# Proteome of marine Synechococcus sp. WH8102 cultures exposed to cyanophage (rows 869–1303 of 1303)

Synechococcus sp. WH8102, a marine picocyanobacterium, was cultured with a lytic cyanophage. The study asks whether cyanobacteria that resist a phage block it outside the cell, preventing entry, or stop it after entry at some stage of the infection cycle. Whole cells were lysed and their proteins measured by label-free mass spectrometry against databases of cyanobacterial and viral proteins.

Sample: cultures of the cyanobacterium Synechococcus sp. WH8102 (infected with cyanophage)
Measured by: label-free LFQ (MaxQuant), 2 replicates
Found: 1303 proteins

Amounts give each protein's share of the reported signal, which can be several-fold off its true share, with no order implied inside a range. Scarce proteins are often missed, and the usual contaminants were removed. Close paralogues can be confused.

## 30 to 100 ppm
id	name
gi|1105112688	hypothetical protein
gi|1180291851	ABC transporter substrate-binding protein
gi|1180291854	LPS export ABC transporter periplasmic protein LptC
gi|33632176	Putative fructokinase
gi|33632391	conserved hypothetical protein
gi|33633163	hypothetical
gi|33633436	bifunctional cbiH protien and PRECORRIN-3B C17-METHYLTRANSFERASE
gi|33638672	hypothetical
gi|33638814	conserved hypothetical
gi|33638862	conserved hypothetical protein
gi|33639001	predicted acyl esterase (COG2936)
gi|33639125	PhoH-like phosphate starvation-inducible protein
gi|33639269	Possible membrane associated protease
gi|33639315	putative glycolate oxidase subunit GlcD
gi|499439419	hypothetical protein
gi|499439433	peptide-methionine (R)-S-oxide reductase
gi|499439454	hypothetical protein
gi|499439473	SpoIID/LytB domain-containing protein
gi|499439503	sulfotransferase family protein
gi|499439581	5-methylthioadenosine/adenosylhomocysteine nucleosidase
gi|499439585	ABC transporter ATP-binding protein
gi|499439594	sulfotransferase
gi|499439610	SDR family NAD-dependent epimerase/dehydratase
gi|499439612	NAD-dependent epimerase
gi|499439623	peptidase S16
gi|499439630	NUDIX hydrolase
gi|499439632	DegT/DnrJ/EryC1/StrS family aminotransferase
gi|499439677	DUF3769 domain-containing protein
gi|499439680	twin-arginine translocase TatA/TatE family subunit
gi|499439681	Peptidyl-tRNA hydrolase
gi|499439690	thioredoxin
gi|499439701	beta-carotene hydroxylase
gi|499439710	DUF2555 domain-containing protein
gi|499439725	phycobiliprotein lyase
gi|499439808	acylneuraminate cytidylyltransferase family protein
gi|499439809	capsular polysaccharide biosynthesis protein
gi|499439811	beta-ketoacyl-[acyl-carrier-protein] synthase family protein
gi|499439818	hypothetical protein
gi|499439822	glycosyltransferase family 2 protein
gi|499439846	Putative imidazole glycerol phosphate synthase subunit hisF2
gi|499439854	acylneuraminate cytidylyltransferase family protein
gi|499439864	glycosyl transferase
gi|499439877	HEPN domain-containing protein
gi|499439879	HEPN domain-containing protein
gi|499439888	glycosyl transferase
gi|499439906	DUF3326 domain-containing protein
gi|499439912	DUF21 domain-containing protein
gi|499439948	Probable transcriptional regulatory protein SYNW0543
gi|499439956	PAS domain-containing sensor histidine kinase
gi|499439958	hypothetical protein
gi|499439964	lipid-A-disaccharide synthase
gi|499439987	ABC transporter permease
gi|499440015	TatD family deoxyribonuclease
gi|499440019	high light inducible protein
gi|499440037	8-amino-7-oxononanoate synthase
gi|499440061	cobalt ABC transporter permease
gi|499440063	YggS family pyridoxal phosphate-dependent enzyme
gi|499440069	2-deoxyribose-5-phosphate aldolase
gi|499440088	methyltransferase domain-containing protein
gi|499440098	alpha/beta hydrolase
gi|499440103	hypothetical protein
gi|499440121	serine hydrolase
gi|499440142	hypothetical protein
gi|499440155	hypothetical protein
gi|499440158	hypothetical protein
gi|499440159	hypothetical protein
gi|499440166	DUF296 domain-containing protein
gi|499440219	hypothetical protein
gi|499440239	FAD-binding oxidoreductase
gi|499440251	homoserine O-succinyltransferase
gi|499440254	lytic transglycosylase
gi|499440271	hypothetical protein
gi|499440302	carotene isomerase
gi|499440308	BolA family transcriptional regulator
gi|499440341	alpha/beta hydrolase
gi|499440349	sensor histidine kinase
gi|499440364	NAD(P)-dependent oxidoreductase
gi|499440365	LytR family transcriptional regulator
gi|499440407	UbiD family decarboxylase
gi|499440416	peroxiredoxin
gi|499440423	hypothetical protein
gi|499440424	ABC transporter ATP-binding protein
gi|499440468	GUN4 domain-containing protein
gi|499440482	DUF3148 domain-containing protein
gi|499440483	insulinase family protein
gi|499440514	YjgP/YjgQ family permease
gi|499440530	light-dependent protochlorophyllide oxido-reductase
gi|499440553	hypothetical protein
gi|499440555	ABC transporter ATP-binding protein
gi|499440630	molecular chaperone DnaJ
gi|499440640	cobaltochelatase subunit CobN
gi|499440653	cysteine desulfurase
gi|499440659	signal protein PDZ
gi|499440682	sugar ABC transporter substrate-binding protein
gi|499440687	polysaccharide pyruvyl transferase CsaB
gi|499440699	ABC transporter permease
gi|499440716	quinolinate synthase NadA
gi|499440797	Nif11-like leader peptide family natural product precursor
gi|499440908	DUF2214 domain-containing protein
gi|499440942	ATP phosphoribosyltransferase
gi|499440949	hypothetical protein
gi|499441002	DUF3611 domain-containing protein
gi|499441014	hypothetical protein
gi|499441036	pentapeptide repeat-containing protein
gi|499441072	bifunctional demethylmenaquinone methyltransferase/2-methoxy-6-polyprenyl-1,4-benzoquinol methylase UbiE
gi|499441077	16S rRNA (cytosine(967)-C(5))-methyltransferase
gi|499441106	pterin-4-alpha-carbinolamine dehydratase
gi|499441135	creatininase
gi|499441150	hypothetical protein
gi|499441160	dihydroorotase
gi|499441202	hypothetical protein
gi|499441239	transcriptional regulator
gi|499441260	bifunctional nuclease family protein
gi|499441262	hypothetical protein
gi|499441265	hypothetical protein
gi|499441271	aspartate aminotransferase
gi|499441311	glycine/betaine ABC transporter substrate-binding protein
gi|499441329	hypothetical protein
gi|499441346	glycoside hydrolase family 13 protein
gi|499441380	HAD family hydrolase
gi|499441387	hypothetical protein
gi|499441409	DUF2656 domain-containing protein
gi|499441420	low molecular weight phosphotyrosine protein phosphatase
gi|499441428	sugar synthetase
gi|499441457	haloacid dehalogenase
gi|499441491	alanine racemase
gi|499441496	hypothetical protein
gi|499441506	hypothetical protein
gi|499441511	AcrB/AcrD/AcrF family protein
gi|499441512	hypothetical protein
gi|499441532	ATP-dependent protease
gi|499441534	prephenate dehydratase
gi|499441540	ATP-dependent Clp protease adapter ClpS
gi|499441558	SLC13 family permease
gi|499441570	ATP-dependent helicase HrpB
gi|499441574	DUF2834 domain-containing protein
gi|499441590	N-acetyltransferase
gi|499441613	molecular chaperone DnaJ
gi|499441649	LysR family transcriptional regulator
gi|499441650	membrane protein
gi|499441683	glycosyl transferase
gi|499441704	type 1 glutamine amidotransferase
gi|499441713	bifunctional (p)ppGpp synthetase/guanosine-3,5-bis(diphosphate) 3-pyrophosphohydrolase
gi|499441716	ribosome biogenesis GTPase YlqF
gi|499441740	hypothetical protein
gi|499441775	hypothetical protein
gi|499441784	ABC transporter
gi|499441787	hypothetical protein
gi|499441810	Polyamine aminopropyltransferase
gi|499441811	agmatinase
gi|499441819	NAD(P)-dependent oxidoreductase
gi|499441839	DUF4278 domain-containing protein
gi|499441844	urea transporter
gi|499441865	DNA mismatch repair protein MutS
gi|499441881	hypothetical protein
gi|499441910	esterase
gi|59799139	Transcriptional repressor NrdR
gi|61212711	Chromosomal replication initiator protein DnaA
gi|62901007	Putative pre-16S rRNA nuclease
gi|755153186	DUF1823 domain-containing protein
gi|755153428	hypothetical protein
gi|755153481	hypothetical protein
gi|755153766	ParA family protein
gi|755153870	Cobyric acid synthase
gi|755153875	phosphoribosylanthranilate isomerase
gi|755153897	cytochrome c oxidase subunit I
gi|755154009	hypothetical protein
gi|755154126	hypothetical protein
gi|755154169	AarF/ABC1/UbiB kinase family protein
gi|755154239	iron-sulfur cluster biosynthesis transcriptional regulator SufR
gi|755154431	DUF2808 domain-containing protein
gi|755154525	hypothetical protein
gi|755154634	phytoene synthase
gi|755154641	nicotinate-nucleotide diphosphorylase (carboxylating)
gi|755154655	divalent metal cation transporter
gi|755154659	hypothetical protein
gi|81574570	Proton extrusion protein PcxA

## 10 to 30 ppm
gene or accession	description
DUF1825	domain-containing protein
gi|1180291848	PDZ domain-containing protein
gi|1180291859	resolvase
gi|33632236	possible glycosyltransferase group 1
gi|33632455	conserved hypothetical protein
gi|33632657	conserved hypothetical protein
gi|33638660	hypothetical
gi|33638661	conserved hypothetical protein
gi|33639068	hypothetical
gi|33639152	conserved hypothetical protein
gi|33639427	hypothetical
gi|33639508	Delta-9 fatty ac id desaturase
gi|499439429	serine phosphatase
gi|499439451	SDR family NAD(P)-dependent oxidoreductase
gi|499439467	ssl1498 family light-harvesting-like protein
gi|499439475	DNA polymerase III subunit gamma/tau
gi|499439487	DNA polymerase III subunit delta
gi|499439488	precorrin-8X methylmutase
gi|499439502	glycosyltransferase family 2 protein
gi|499439508	tRNA dimethylallyltransferase
gi|499439534	DedA family protein
gi|499439564	ribonuclease III
gi|499439566	hypothetical protein
gi|499439574	hypothetical protein
gi|499439602	bifunctional NADH dehydrogenase FAD-containing subunit/selenide, water dikinase SelD
gi|499439639	lignostilbene alpha-beta-dioxygenase
gi|499439640	DUF541 domain-containing protein
gi|499439673	CinA-like protein
gi|499439711	bifunctional phosphopantothenoylcysteine decarboxylase/phosphopantothenate--cysteine ligase CoaBC
gi|499439741	hypothetical protein
gi|499439801	hypothetical protein
gi|499439817	glycosyl transferase
gi|499439823	hypothetical protein
gi|499439826	glycosyl transferase
gi|499439835	3-deoxy-manno-octulosonate cytidylyltransferase
gi|499439845	Imidazole glycerol phosphate synthase subunit HisH 1
gi|499439860	CBS domain-containing protein
gi|499439969	hypothetical protein
gi|499439972	DUF1825 domain-containing protein
gi|499439975	type II toxin-antitoxin system prevent-host-death family antitoxin
gi|499439985	nucleotidyltransferase domain-containing protein
gi|499440006	hypothetical protein
gi|499440031	DUF3143 domain-containing protein
gi|499440044	glycosyl transferase
gi|499440078	cystathionine gamma-synthase
gi|499440110	alpha/beta hydrolase
gi|499440111	ABC transporter permease
gi|499440112	ABC transporter substrate-binding protein
gi|499440129	lycopene cyclase family protein
gi|499440179	hypothetical protein
gi|499440255	hypothetical protein
gi|499440264	cell division protein SepF
gi|499440285	hypothetical protein
gi|499440315	exonuclease V subunit gamma
gi|499440318	
gi|499440319	
gi|499440335	Isoprenyl transferase
gi|499440342	DUF2993 domain-containing protein
gi|499440345	lysine decarboxylase
gi|499440347	hypothetical protein
gi|499440351	transcriptional regulator
gi|499440371	ABC transporter ATP-binding protein
gi|499440377	hypothetical protein
gi|499440395	DUF4336 domain-containing protein
gi|499440403	UDP-N-acetylmuramoyl-tripeptide--D-alanyl-D-alanine ligase
gi|499440410	N-acetylmuramoyl-L-alanine amidase
gi|499440417	3-5 exonuclease
gi|499440484	insulinase family protein
gi|499440488	ABC transporter
gi|499440493	hypothetical protein
gi|499440549	class I SAM-dependent methyltransferase
gi|499440557	16S rRNA (uracil(1498)-N(3))-methyltransferase
gi|499440591	hypothetical protein
gi|499440601	hypothetical protein
gi|499440607	single-stranded-DNA-specific exonuclease RecJ
gi|499440642	PHP domain-containing protein
gi|499440644	cryptochrome/photolyase family protein
gi|499440661	phosphoribosylglycinamide formyltransferase
gi|499440674	ferredoxin
gi|499440732	hypothetical protein
gi|499440735	molybdenum ABC transporter ATP-binding protein
gi|499440744	nucleoside kinase
gi|499440761	hypothetical protein
gi|499440770	glycosyl transferase family A
gi|499440778	hypothetical protein
gi|499440785	DNA-binding response regulator
gi|499440793	zeta-carotene desaturase
gi|499440825	Nit6803 family nitriliase
gi|499440837	DUF1499 domain-containing protein
gi|499440880	glucokinase
gi|499440885	dihydroneopterin aldolase
gi|499440900	hypothetical protein
gi|499440901	hypothetical protein
gi|499440909	DNA-directed RNA polymerase sigma-70 factor
gi|499440914	Nif11 domain/cupin domain-containing protein
gi|499440935	chromosome partitioning protein ParB
gi|499440940	N-acetyltransferase
gi|499440990	bifunctional diaminohydroxyphosphoribosylaminopyrimidine deaminase/5-amino-6-(5-phosphoribosylamino)uracil reductase RibD
gi|499440996	bifunctional cobalt-precorrin-7 (C(5))-methyltransferase/cobalt-precorrin-6B (C(15))-methyltransferase
gi|499441009	TIGR03792 family protein
gi|499441012	hypothetical protein
gi|499441035	dihydrofolate synthase
gi|499441105	CbbX protein
gi|499441109	oxidoreductase
gi|499441152	dehydrogenase
gi|499441203	exodeoxyribonuclease III
gi|499441206	hypothetical protein
gi|499441207	cytidine deaminase
gi|499441228	high light inducible protein
gi|499441232	DUF814 domain-containing protein
gi|499441251	transporter
gi|499441264	DUF2232 domain-containing protein
gi|499441268	ABC transporter ATP-binding protein
gi|499441276	glycosyl transferase
gi|499441316	Probable aspartoacylase
gi|499441317	glutathione-dependent reductase
gi|499441349	trehalose synthase
gi|499441350	aldehyde dehydrogenase family protein
gi|499441359	alkaline invertase
gi|499441363	HD domain-containing protein
gi|499441364	septum site-determining protein MinC
gi|499441397	chorismate-binding protein
gi|499441399	Nif11-like leader peptide family natural product precursor
gi|499441406	HEAT repeat domain-containing protein
gi|499441433	hypothetical protein
gi|499441533	methyltransferase domain-containing protein
gi|499441542	radical SAM protein
gi|499441557	
gi|499441580	Undecaprenyl-diphosphatase
gi|499441583	L-aspartate oxidase
gi|499441602	uroporphyrinogen-III synthase
gi|499441614	cysteine synthase A
gi|499441621	DUF2079 domain-containing protein
gi|499441667	sulfurtransferase
gi|499441680	cysteine desulfurase
gi|499441752	hypothetical protein
gi|499441754	Hsp20/alpha crystallin family protein
gi|499441773	DUF98 domain-containing protein
gi|499441790	transcriptional repressor
gi|499441799	class I SAM-dependent methyltransferase
gi|499441805	integrase
gi|499441808	dienelactone hydrolase family protein
gi|499441821	anthranilate synthase component I family protein
gi|499441846	alpha-E domain-containing protein
gi|499441858	molybdopterin molybdenumtransferase MoeA
gi|499441869	metal ABC transporter ATP-binding protein
gi|499441878	capsid protein
gi|499441898	shikimate dehydrogenase
gi|499441906	hypothetical protein
gi|50401510	Uncharacterized RNA methyltransferase SYNW1228
gi|51316337	DNA replication and repair protein RecF
gi|51316341	Phycocyanobilin:ferredoxin oxidoreductase
gi|755152875	hypothetical protein
gi|755153109	photosystem II S4 domain protein
gi|755153162	hypothetical protein
gi|755153171	Ribosomal RNA small subunit methyltransferase G
gi|755153209	hypothetical protein
gi|755153626	DUF3110 domain-containing protein
gi|755153832	FAD-binding oxidoreductase
gi|755153834	tRNA-2-methylthio-N(6)-dimethylallyladenosine synthase
gi|755153854	chlorophyll synthase ChlG
gi|755153955	Nif11 family protein
gi|755154033	DUF2079 domain-containing protein
gi|755154039	ABC transporter ATP-binding protein
gi|755154084	ABC transporter ATP-binding protein
gi|755154145	circularly permuted type 2 ATP-grasp protein
gi|755154308	Fumarate hydratase class II
gi|755154317	precorrin-2 C(20)-methyltransferase
gi|755154324	hypothetical protein
gi|755154366	cell death suppressor protein Lls1
gi|755154380	Methylenetetrahydrofolate--tRNA-(uracil-5-)-methylt
gi|755154535	hypothetical protein
gi|81573654	Urease accessory protein UreE
gi|81574800	Biotin synthase
gi|81575135	Cytochrome c biogenesis protein CcsB

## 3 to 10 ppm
id	description
gi|1105112579	hypothetical protein
gi|1105112587	lytic transglycosylase domain-containing protein
gi|1105112600	light-inducible protein
gi|33337560	putative deacetylase/sulfotransferase PdsA
gi|33632195	conserved hypothetical protein
gi|33632290	hypothetical
gi|33638649	hypothetical
gi|33639609	conserved hypothetical protein
gi|47606262	Putative membrane protein insertion efficiency factor
gi|499439453	ATP-dependent helicase
gi|499439544	L-histidine N(alpha)-methyltransferase
gi|499439586	glycosyltransferase family 1 protein
gi|499439634	hypothetical protein
gi|499439693	hypothetical protein
gi|499439827	hypothetical protein
gi|499439836	HAD family hydrolase
gi|499439868	glycosyltransferase group I
gi|499439994	fumarate reductase/succinate dehydrogenase flavoprotein subunit
gi|499440042	polysaccharide ABC transporter
gi|499440053	S-isoprenylcysteine O-methyltransferase
gi|499440340	oxidoreductase
gi|499440390	hypothetical protein
gi|499440392	methyltransferase domain-containing protein
gi|499440397	signal peptidase I
gi|499440450	hypothetical protein
gi|499440499	D-alanyl-D-alanine carboxypeptidase family protein
gi|499440532	TIGR00730 family Rossman fold protein
gi|499440617	adenosylcobinamide kinase/adenosylcobinamide-phosphate guanylyltransferase
gi|499440720	YdcF family protein
gi|499440727	hypothetical protein
gi|499440775	hypothetical protein
gi|499440779	N-acetyltransferase
gi|499440796	nucleotidyltransferase domain-containing protein
gi|499440902	hypothetical protein
gi|499440925	sodium:calcium antiporter
gi|499440928	cytochrome c oxidase subunit II
gi|499440948	hypothetical protein
gi|499441038	cytosine deaminase
gi|499441055	hypothetical protein
gi|499441079	tRNA (guanosine(18)-2-O)-methyltransferase TrmH
gi|499441100	Maf-like protein SYNW1702
gi|499441139	hypothetical protein
gi|499441172	cobalt-precorrin-6A/precorrin-6x reductase
gi|499441189	YjbQ family protein
gi|499441198	nickel pincer cofactor biosynthesis protein LarC
gi|499441201	hypothetical protein
gi|499441208	nucleoside 2-deoxyribosyltransferase
gi|499441250	hypothetical protein
gi|499441285	DUF177 domain-containing protein
gi|499441310	glycine/betaine ABC transporter
gi|499441391	hypothetical protein
gi|499441437	sensor histidine kinase
gi|499441445	ATP-dependent sacrificial sulfur transferase LarE
gi|499441559	potassium transporter TrkG
gi|499441592	riboflavin biosynthesis protein RibD
gi|499441612	phospholipid carrier-dependent glycosyltransferase
gi|499441643	tRNA nucleotidyltransferase
gi|499441658	CYTH domain-containing protein
gi|499441694	O-succinylbenzoic acid--CoA ligase
gi|499441720	NAD(P)-dependent oxidoreductase
gi|499441896	phosphate ABC transporter substrate-binding protein PstS
gi|755152871	glycosyltransferase
gi|755152872	hypothetical protein
gi|755153537	hypothetical protein
gi|755153584	phosphoribulokinase
gi|755153715	agmatinase
gi|755153734	hypothetical protein
gi|81572928	tRNA-specific 2-thiouridylase MnmA

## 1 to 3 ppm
id	description
gi|499439869	UDP-glucose 4-epimerase
gi|499440330	Lipoyl synthase 2
gi|499440434	DUF3464 domain-containing protein
gi|499440473	class I SAM-dependent methyltransferase
gi|499440478	aspartate aminotransferase family protein
gi|499440740	metal ABC transporter ATP-binding protein
gi|499440888	hypothetical protein
gi|499441341	LOG family protein
gi|499441535	DUF1997 domain-containing protein
gi|499441600	glycosyl hydrolase family 3
gi|499441807	nucleoside triphosphate pyrophosphohydrolase
gi|499441853	nitrate reductase
gi|499441892	O-antigen ligase family protein
gi|755152821	Cobalt-precorrin-5B C(1)-methyltransferase
gi|755153103	hypothetical protein